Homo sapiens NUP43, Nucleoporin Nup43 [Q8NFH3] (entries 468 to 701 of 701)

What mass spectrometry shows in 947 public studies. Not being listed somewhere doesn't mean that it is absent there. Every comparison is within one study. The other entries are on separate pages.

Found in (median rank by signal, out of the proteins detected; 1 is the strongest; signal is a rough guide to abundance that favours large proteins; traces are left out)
dermal lymphatic endothelial cells	rank 2600 of 4600 (1 study)
epidermal keratinocytes	rank 2200 of 3400 (2 studies, 1900 to 2500)
diffuse intrinsic pontine glioma cells	rank 2200 of 3300 (1 study)
TT cells	rank 3500 of 8100 (1 study)
CD4+CCR6+ T cells	rank 2700 of 5000 (1 study)
RCC4 cells	rank 3100 of 6300 (1 study)
bone marrow mesenchymal stem cells	rank 2900 of 5500 (2 studies, 2600 to 3100)
placental villi	rank 2200 of 3200 (1 study)
lung microvascular endothelial cells	rank 2600 of 4600 (1 study)
K029A cells	rank 3200 of 6600 (1 study)
cerebellum	rank 2400 of 3900 (1 study)
ChiPS4 cells	rank 2400 of 3900 (1 study)
dermal fibroblasts	rank 3000 of 5800 (5 studies, 1900 to 3600)
skin fibroblasts	rank 2600 of 4500 (5 studies, 2300 to 3800)
cultured cancer cells	rank 3600 of 8300 (1 study)
ovarian tumor	rank 3300 of 7300 (3 studies, 3000 to 3600)
glioblastoma cells	rank 3100 of 6400 (5 studies, 1300 to 3300)
adrenal gland	rank 3300 of 6900 (2 studies, 2700 to 3800)
monocyte-derived mature dendritic cells (Homo sapiens with Human alphaherpesvirus 1)	rank 2400 of 3900 (1 study)
A549 cells (Homo sapiens with Simian adenovirus Y25 with Severe acute respiratory syndrome coronavirus 2)	rank 3100 of 6400 (1 study)
ovarian carcinoma	rank 2600 of 4400 (1 study)
1BR3-hTERT cells	rank 3400 of 7400 (1 study)
HCC1937 cells	rank 2500 of 4100 (1 study)
iPSC-derived microglia	rank 3300 of 6700 (2 studies, 2200 to 4300)
CD8+ CAR-T cells	rank 3200 of 6400 (1 study)
NIH:OVCAR-3 cells	rank 2800 of 4900 (1 study)
induced regulatory T cells	rank 2400 of 3500 (1 study)
HPAC cells	rank 3200 of 6100 (1 study)
cancer cell lines	rank 3400 of 6900 (2 studies, 3000 to 3800)
pelvis	rank 3000 of 5400 (1 study)
epidermis of skin equivalent	rank 2500 of 3700 (1 study)
CuFi-5 cells	rank 2500 of 3700 (1 study)
SK-HEP-1 cells	rank 2500 of 3600 (1 study)
A-498 cells	rank 3000 of 5300 (2 studies, 1900 to 4100)
proximal tubular epithelial cells	rank 3300 of 6400 (1 study)
colon	rank 3100 of 5800 (2 studies, 1900 to 4400)
vertebra	rank 3100 of 5700 (1 study)
A375R cells	rank 3100 of 5600 (1 study)
limbal epithelial stem cells	rank 2700 of 4100 (1 study)
T-ALL cells	rank 2900 of 4800 (2 studies, 770 to 5000)
MEL202 R625G-DEG cells	rank 3700 of 7900 (1 study)
pancreatic duct-like organoids	rank 2900 of 5000 (2 studies, 2600 to 3300)
liver	rank 3000 of 5100 (6 studies, 2500 to 4200)
KM12L4a cells	rank 3100 of 5600 (1 study)
soleus muscle	rank 2500 of 3600 (1 study)
endothelial cells	rank 2800 of 4300 (1 study)
monocyte-derived mature dendritic cells	rank 2600 of 3900 (1 study)
blood neutrophils	rank 2700 of 4000 (4 studies, 2200 to 2800)
MKL-1 cells (Homo sapiens with Merkel cell polyomavirus)	rank 2600 of 3900 (1 study)
colorectal adenoma	rank 3000 of 5200 (2 studies, 2900 to 3200)
ARPE-19 cells	rank 3400 of 6600 (2 studies, 2700 to 4200)
luminal progenitor cells	rank 3200 of 5800 (1 study)
kidney tubular epithelial cells	rank 4100 of 9200 (1 study)
iPSC-derived midbrain dopaminergic neurons	rank 3500 of 6800 (2 studies, 2800 to 4300)
CaOV3 cells	rank 3000 of 5000 (1 study)
synovial membrane	rank 3600 of 7000 (1 study)
KURAMOCHI cells	rank 3000 of 5100 (1 study)
left ventricle	rank 3200 of 5800 (2 studies, 2800 to 3700)
A549 cells (Homo sapiens with Human adenovirus C serotype 5)	rank 3200 of 5600 (1 study)
OVSAHO cells	rank 3000 of 5000 (1 study)
A549 cells (Homo sapiens with Influenza B virus)	rank 3100 of 5300 (1 study)
LM2 cells	rank 3700 of 7400 (1 study)
MD55A3 cells	rank 3800 of 7700 (1 study)
cancer-associated fibroblasts	rank 3600 of 6700 (2 studies, 3100 to 4100)
VL-17A cells	rank 3400 of 6100 (1 study)
WaGa cells (Homo sapiens with Merkel cell polyomavirus)	rank 2800 of 4200 (1 study)
bone marrow mesenchymal stromal cells	rank 3100 of 4800 (2 studies, 2400 to 3700)
embryoid bodies	rank 3700 of 7200 (1 study)
exocrine pancreas	rank 3400 of 5800 (2 studies, 3100 to 3600)
colon mucosa	rank 3100 of 4900 (1 study)
kidney	rank 3600 of 6400 (1 study)
HaCaT cells (Homo sapiens with Human alphaherpesvirus 1)	rank 3600 of 6600 (1 study)
iPSC-derived astrocytes (Homo sapiens with JC polyomavirus)	rank 3900 of 7600 (1 study)
bile duct	rank 3100 of 4600 (1 study)
NALM-6 cells	rank 4100 of 8100 (1 study)
thoracic aorta	rank 3700 of 6800 (1 study)
iPSC-derived dopaminergic neurons	rank 4200 of 8800 (1 study)
intestinal organoid monolayers (Homo sapiens with microbial community)	rank 3600 of 6300 (1 study)
JJN-3 cells	rank 4200 of 8400 (1 study)
bone marrow plasma cells	rank 3200 of 4900 (2 studies, 2600 to 3800)
KBM-7 cells	rank 4000 of 7500 (1 study)
A549-hACE2 cells (Homo sapiens with Severe acute respiratory syndrome coronavirus 2)	rank 3800 of 6700 (1 study)
A549-hACE2 cells	rank 3800 of 6700 (1 study)
stem cell-derived cerebral organoids	rank 3500 of 5600 (1 study)
osteoblasts	rank 3900 of 7100 (1 study)
NCI-H929 cells	rank 4300 of 8500 (1 study)
pancreatic islets	rank 3600 of 5800 (2 studies, 3200 to 3900)
THP-1 macrophages (Homo sapiens with Vaccinia virus)	rank 4000 of 7200 (1 study)
primary hepatocytes	rank 3500 of 5400 (2 studies, 3400 to 3600)
iPSC-derived neural cells	rank 4400 of 8300 (1 study)
synovial fibroblasts	rank 3700 of 6000 (1 study)
metastatic pancreatic ductal adenocarcinoma tumor	rank 4100 of 7000 (1 study)
valve interstitial cells	rank 4300 of 7600 (1 study)
enteroids	rank 3900 of 6300 (1 study)
myocardium	rank 3800 of 6000 (1 study)
breast	rank 4000 of 6600 (2 studies, 3700 to 4400)
MCF7 and T47D cells	rank 4300 of 7400 (1 study)
iPSC-derived retinal pigment epithelium	rank 4400 of 7600 (1 study)
retinal pigment epithelium	rank 4300 of 7100 (1 study)
exocrine pancreas parenchyma	rank 3900 of 5900 (1 study)
esophagus	rank 3900 of 5900 (2 studies, 3800 to 4000)
BT-549 cells	rank 4200 of 7000 (3 studies, 1100 to 4800)
tumor	rank 4100 of 6200 (1 study)
renal proximal tubular epithelial cells	rank 4600 of 7500 (1 study)
RC-K8 cells	rank 4700 of 7800 (1 study)
foreskin fibroblasts	rank 4600 of 7200 (1 study)
renal proximal tubular epithelial cells (Homo sapiens with BK polyomavirus)	rank 4700 of 7500 (1 study)
pancreatic tumor	rank 5000 of 8200 (2 studies, 4900 to 5200)
fibroblasts (Homo sapiens with Murine respirovirus)	rank 4800 of 7300 (1 study)
head and neck squamous cell carcinoma tumor	rank 5400 of 9200 (1 study)
urothelial cells	rank 4900 of 7500 (1 study)
GSC456 glioblastoma stem cells	rank 4800 of 7000 (1 study)
urothelial cells (Homo sapiens with BK polyomavirus)	rank 5000 of 7500 (1 study)
HFFF-TERT fibroblasts (Homo sapiens with Human betaherpesvirus 5)	rank 5100 of 7800 (1 study)
prefrontal cortex	rank 5900 of 8500 (1 study)

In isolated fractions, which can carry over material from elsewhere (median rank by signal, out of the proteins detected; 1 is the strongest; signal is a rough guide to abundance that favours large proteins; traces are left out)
HEK293F cells, nucleus	rank 500 of 5100 (1 study)
HEK293 cells, chromatin	rank 480 of 4500 (1 study)
iPSC-derived cardiac fibroblast matrix, decellularized extracellular matrix	rank 570 of 5700 (1 study)
foreskin fibroblasts, nucleus	rank 670 of 4500 (1 study)
Jurkat cells, extracellular vesicles	rank 610 of 3600 (1 study)
U2OS cells, chromatin	rank 760 of 4400 (2 studies, 480 to 1000)
HCT116 cells, nucleus	rank 710 of 3700 (2 studies, 680 to 740)
MDA-MB-231 cells, nucleus	rank 850 of 4600 (1 study)
IMR-90 cells, insoluble fraction	rank 1100 of 7300 (1 study)
HEK293 cells, Sarkosyl-soluble fraction	rank 800 of 3300 (1 study)
U2OS cells, microtubule-enriched residue	rank 760 of 2800 (1 study)
HEK293F cells, cytoplasm	rank 1100 of 5700 (1 study)
glioblastoma cells, mitochondria-associated membranes	rank 1300 of 7500 (1 study)
IMR-90 cells, soluble fraction	rank 1600 of 7100 (1 study)
Huh7 cells, nucleus	rank 1200 of 4200 (1 study)
BLaER1 cells, chromatin	rank 1300 of 4800 (1 study)
HEK293 cells, mitochondria	rank 1800 of 7000 (2 studies)
engineered vascular tissue, ECM-enriched extract (guanidine)	rank 2200 of 7800 (1 study)

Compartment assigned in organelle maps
nucleus	U2OS cells, SGBS preadipocytes
cytosol (UniProt gives chromosome and centromere)	U2OS cells, SGBS adipocytes
chromatin	A549 cells

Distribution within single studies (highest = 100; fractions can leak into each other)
KYSE-270 cells 100, COR-L24 cells 89, SU.86.86 cells 82, TT cells 40
induced pluripotent stem cells 100, iPSC-derived endothelial cells 42, HUVEC 35
HEK293T cells 100, Jurkat cells 78, CAL-33 cells 59, SK-N-AS cells 49
K562 cells 100, Jurkat cells 84, LPS141 cells 75, BLM cells 73, down to MCF7 cells 35
Panc 10.05 cells 100, AsPC-1 cells 93, SW1990 cells 64, HPAC cells 53, down to MIA PaCa-2 cells 28
K562 cells 100, U2OS cells 42, LNCaP cells 34, HEK293 cells 31, down to GAMG cells 9
fractions of neural stem cells: nucleus 100, whole 56, cytosol 47
fractions of HEK293T cells: REEP5-positive ER membrane vesicles 100, microsomes 32, whole 30
fractions of MDA-MB-231 cells: small extracellular vesicles 100, blebbisomes 23, motile vesicles 22, large extracellular vesicles 20

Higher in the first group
migrasomes purified from human 786-O renal carcinoma cells | ITM2B knockdown vs control | 1.5-fold (n=3)
primary chronic lymphocytic leukemia B cells from peripheral blood of patients, cultured ex vivo | 96 h after BCR stimulation vs before stimulation | 4.9-fold (n=6)
human HEK293T cells | MLN4924 vs DMSO in complete medium | 1.6-fold (n=4)
human HMC3 microglial cells | narciclasine (24 h) vs DMSO | 1.5-fold (n=3)
human Huh7 hepatoma cells | MERS-CoV infection (24 h) vs mock | 1.3-fold (n=3)
human induced pluripotent stem cells 201B7 vs human dermal fibroblasts HDF1388 in culture | iPSC 201B7 vs parental dermal fibroblasts | 1.8-fold (n=3)
small extracellular vesicles from the supernatant of human iPSC-derived astrocytes | JC polyomavirus infection (day 14) vs mock infection | 1.7-fold (n=4)
small extracellular vesicles from the supernatant of human iPSC-derived astrocytes | JC polyomavirus infection (day 21) vs mock infection | 1.9-fold (n=4)
small extracellular vesicles from the supernatant of human iPSC-derived astrocytes | JC polyomavirus infection (day 28) vs mock infection | 2-fold (n=4)
liver tissue from patients with hepatocellular carcinoma | hepatocellular carcinoma tumor vs adjacent non-tumor tissue | 1.9-fold (n=124)
liver tissue of hepatocellular carcinoma patients | hepatocellular carcinoma tumor vs matched adjacent non-tumor tissue | 2.5-fold (n=8)
formalin-fixed paraffin-embedded liver tissue from patients with hepatocellular carcinoma | lymphocyte-rich hepatocellular carcinoma vs adjacent normal tissue | 3.3-fold (n=13)
immune cell-depleted cell pellets (tumor, hepatocyte and stromal cells) from liver tissue of patients with hepatocellular carcinoma | hepatocellular carcinoma tumor vs adjacent non-tumorous liver | 2.1-fold (n=29)
primary non-small cell lung tumours from patients | squamous cell carcinoma vs adenocarcinoma | 1.5-fold (n=24)
human MM1.S multiple myeloma cells | dexamethasone plus spironolactone 10 µM vs solvent control | 1.5-fold (n=4)
PMA-differentiated human THP-1 macrophages | MVA infection (12 h) vs mock-infected (12 h) | 1.4-fold (n=2)
PMA-differentiated human THP-1 macrophages | MVA infection with cytosine arabinoside (12 h) vs mock-infected (12 h) | 1.4-fold (n=2)

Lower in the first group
human A549 lung carcinoma cells | PRDX6 knockdown vs control siRNA, both with 4 Gy ionizing radiation | 2.3-fold (n=3)
extracellular vesicles isolated from human amniotic fluid | term vs second trimester gestation | 2.2-fold (n=6)
human ASC/TERT1 adipose-derived mesenchymal stem cells carrying an empty vector | osteogenic induction for 14 days vs growth medium (day 0), mock control cells | 1.5-fold (n=3)
human cerebral organoids derived from stem cells | day 43 vs day 0 of differentiation | 1.6-fold (n=4)
human cerebral organoids derived from stem cells | day 70 vs day 0 of differentiation | 2-fold (n=4)
human cerebral organoids derived from stem cells | day 120 vs day 0 of differentiation | 1.9-fold (n=4)
10-week cortical organoids differentiated from human induced pluripotent stem cells vs human induced pluripotent stem cells (UCLiOO017-A-1 line) | cortical organoids (IDMA medium) vs undifferentiated iPSCs | 3.6-fold (n=3)
10-week cortical organoids differentiated from human induced pluripotent stem cells vs human induced pluripotent stem cells (UCLiOO017-A-1 line) | cortical organoids (BrainPhys medium) vs undifferentiated iPSCs | 8.1-fold (n=3)
human neocortex-derived neuroepithelial stem cell cultures | 90 days of differentiation vs undifferentiated stem cells | 4.2-fold (n=3)
human hematopoietic stem cells cultured ex vivo | day 11 vs day 7 of culture | 26-fold (n=4)
human induced pluripotent stem cells undergoing hepatogenic differentiation | day 12 of hepatogenic differentiation vs day 0 undifferentiated | 1.5-fold (n=4)
human induced pluripotent stem cells undergoing hepatogenic differentiation | day 20 of HC3X differentiation vs day 0 undifferentiated | 1.8-fold (n=4)
human HT-1080 fibrosarcoma cells | miR-940 overexpression vs control pre-miR transfection | 2.7-fold (n=4)
human imBMEP-A immortalized bone marrow erythroid progenitor cells | day 7 vs day 0 of differentiation | 2.6-fold (n=8)
induced hepatocytes differentiated from human iPSCs in culture vs human induced pluripotent stem cells | induced hepatocytes vs iPSCs, both control | 1.6-fold (n=5)
human hiPSC-derived Ngn2-induced neurons vs human hiPSCs | Ngn2-induced neurons (18 days) vs hiPSCs | 2.3-fold (n=2)
H9 human embryonic stem cells differentiating into induced neurons by NGN2 induction | day 1 vs day 0 of neuronal differentiation | 1.4-fold (n=2)
H9 human embryonic stem cells differentiating into induced neurons by NGN2 induction | day 2 vs day 0 of neuronal differentiation | 1.5-fold (n=2)
H9 human embryonic stem cells differentiating into induced neurons by NGN2 induction | day 4 vs day 0 of neuronal differentiation | 1.3-fold (n=2)
H9 human embryonic stem cells differentiating into induced neurons by NGN2 induction | day 6 vs day 0 of neuronal differentiation | 1.4-fold (n=2)
H9 human embryonic stem cells differentiating into induced neurons by NGN2 induction | day 12 vs day 0 of neuronal differentiation | 1.5-fold (n=2)
human iPSC-derived NGN2-induced glial-free excitatory neurons (igNeurons) differentiated from iPSCs | 9 days of differentiation vs undifferentiated iPSCs | 2-fold (n=3)
human iPSC-derived NGN2-induced glial-free excitatory neurons (igNeurons) differentiated from iPSCs | day 40 neurons vs undifferentiated iPSCs | 1.8-fold (n=3)
human iPSC-derived cells carrying doxycycline-inducible NGN2, cultured feeder-free | day 7 of neuronal induction vs undifferentiated iPSCs | 1.8-fold (n=3)
human iPSC-derived cells carrying doxycycline-inducible NGN2, cultured feeder-free | day 14 of neuronal induction vs undifferentiated iPSCs | 2.3-fold (n=3)
human iPSC-derived cardiomyocytes | day 60 vs day 5 of maturation, wild type | 2.8-fold (n=3)
human iPSC-derived cardiomyocytes | day 60 vs day 5 of maturation, cTnC D65A mutant | 2-fold (n=3)
human iPSC-derived endothelial cells vs human induced pluripotent stem cells | iPSC-derived endothelial cells (day 21) vs undifferentiated iPSCs | 2.1-fold (n=3)
human KOLF2.1J iPSCs differentiated into neurons in culture | day 10 of neuronal differentiation vs undifferentiated iPSCs | 1.7-fold (n=5)
human KOLF2.1J iPSCs differentiated into neurons in culture | day 14 of neuronal differentiation vs undifferentiated iPSCs | 1.8-fold (n=5)
human KOLF2.1J iPSCs differentiated into neurons in culture | day 21 of neuronal differentiation vs undifferentiated iPSCs | 2.1-fold (n=5)
human KOLF2.1J iPSCs differentiated into neurons in culture | day 28 of neuronal differentiation vs undifferentiated iPSCs | 2.3-fold (n=5)
human Ff-I01 iPSCs differentiated into hepatocyte-like cells in 2D culture | day 11 of differentiation vs day 0 iPSCs | 1.6-fold (n=3)
human Ff-I01 iPSCs differentiated into hepatocyte-like cells in 2D culture | day 13 of differentiation vs day 0 iPSCs | 1.9-fold (n=3)
human Ff-I01 iPSCs differentiated into hepatocyte-like cells in 2D culture | day 17 of differentiation vs day 0 iPSCs | 2.4-fold (n=2)
human Ff-I01 iPSCs differentiated into hepatocyte-like cells in 2D culture | day 21 of differentiation vs day 0 iPSCs | 3-fold (n=3)
human jejunal enteroids derived from adult stem cells | apical-out suspension culture vs Matrigel culture, both in differentiation medium for 6 days | 3-fold (n=4)
immortalized human KM155C25 skeletal muscle satellite cells | differentiation day 4 (96 h) vs proliferating myoblasts (day -1) | 1.4-fold (n=3)
fresh-frozen tumour tissue from patients with liver or bile duct cancers | hepatocellular carcinoma vs intrahepatic cholangiocarcinoma on normal liver | 4.2-fold (n=6)
human MCF-7 breast cancer cells | 3T3-L1A-derived extracellular vesicles (2 µg/ml, 48 h) vs untreated | 1.5-fold (n=9)
human MDA-MB-231 breast cancer cells | palbociclib (7 days) vs DMSO, in serum-containing medium | 1.9-fold (n=2)
human MDA-MB-231 breast cancer cells | palbociclib (7 days) vs DMSO, serum-free medium for the last 24 h | 1.5-fold (n=3)
serum-free culture medium of human MDA-MB-231 breast cancer cells | palbociclib (7 days) vs DMSO | 1.5-fold (n=3)
human ReNcell neural stem cells differentiated into neurons | day 18 vs day 0 of neuronal induction, 2D culture | 1.5-fold (n=2)
human ReNcell neural stem cells differentiated into neurons | day 18 vs day 0 of neuronal induction, 3D culture | 1.4-fold (n=2)
culture supernatant of human THP-1 cells | TNF plus cycloheximide (24 h) vs before treatment | 1.6-fold (n=4)
human WaGa Merkel cell carcinoma cells | TA shRNA knockdown vs no knockdown, both with doxycycline for 9 days | 1.5-fold (n=3)
human WI-38 fibroblast cells | aging vs control | 1.5-fold

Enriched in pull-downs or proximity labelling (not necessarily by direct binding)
anti-HA pull-downs from human HEK293 cells | P44L HA-N-MYC pull-down vs control pull-down | quantified only in P44L N-MYC (n=2)
anti-FLAG pull-downs from human HEK293T cells | FLAG-Nup50 (aa 1-120) pull-down vs empty vector | quantified only in FLAG-Nup50 1-120 (n=3)
streptavidin pull-downs from human HEK293T (Flp-In T-REx 293) cells with tetracycline-induced expression of the biotin ligase BirA*, grown with biotin | PSMC2-BirA* pull-down vs BirA* alone | 4.4-fold (n=4)
RIME pull-downs from human LNCaP prostate cancer cells | ARNTL pull-down vs IgG, cells in FBS | 2.2-fold (n=4)
RIME pull-downs from human LNCaP prostate cancer cells | ARNTL pull-down vs IgG, cells treated with enzalutamide for 48 h | 3.9-fold (n=4)
anti-IgG, anti-CXXC1 and anti-SETD1 immunoprecipitations from human multiple myeloma cells | CXXC1 pull-down vs IgG control | 6.2-fold (n=4)
anti-V5 pull-downs from human OVCAR5 ovarian cancer cells | V5-CT45 pull-down vs V5 alone | quantified only in OVCAR5 V5-CT45 (n=3)

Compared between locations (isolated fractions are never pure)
Homo sapiens | embryonal carcinoma cells vs foreskin fibroblasts | 1.7-fold higher (n=3)
FACS-sorted T cell populations from peripheral blood of healthy adult volunteers | MAIT cells vs non-MAIT CD8+ T cells | quantified only in MAIT cells (n=3)
Homo sapiens CD4+ T cells | nucleus vs cytosol, resting cells | 2.3-fold higher (n=3)
cortical brain tissue of healthy adult humans | isolated cerebral vessels vs bulk cortical tissue | 6.7-fold higher (n=4)
Homo sapiens cultured cells | nucleus vs cytoplasm in mock-infected cells | 8.7-fold higher (n=4)
Homo sapiens | embryonic stem cells vs foreskin fibroblasts | 2-fold higher (n=3)
Homo sapiens foreskin fibroblasts | nuclear vs cytoplasmic fraction, mock-infected | 14-fold higher (n=3)
Homo sapiens HEK293F cells | nuclear fraction vs cytoplasmic fraction | 2.9-fold higher (n=4)
Homo sapiens | HUVECs vs iPSCs | 2.5-fold lower (n=3)
Homo sapiens | hiPS cells vs HEK293 cells, both carrying inducible KRAB-dCas9 | 2.5-fold lower (n=3)
Homo sapiens iPSC-derived cortical neurons | neurites vs somata, wild-type ZNF804A | 2.2-fold lower (n=5)
extracellular vesicles from human MDA-MB-231 breast cancer cells | MoVes vs small EVs | 4.1-fold lower (n=3)
human neural stem cells | nucleus vs whole cell input | 1.8-fold higher (n=4)
human neural stem cells | nucleus vs cytosol | 2.1-fold higher (n=4)
Homo sapiens | skull vs pelvis | 1.5-fold lower (n=15)

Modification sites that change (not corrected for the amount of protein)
S299 phosphorylation (Q8NFH3): human pluripotent stem cells differentiating into cerebral organoids | 4 days vs 0 min of differentiation | 1.5-fold lower (n=4)
S299 phosphorylation (Q8NFH3): human pluripotent stem cells differentiating into cerebral organoids | 8 days vs 0 min of differentiation | 1.6-fold lower (n=4)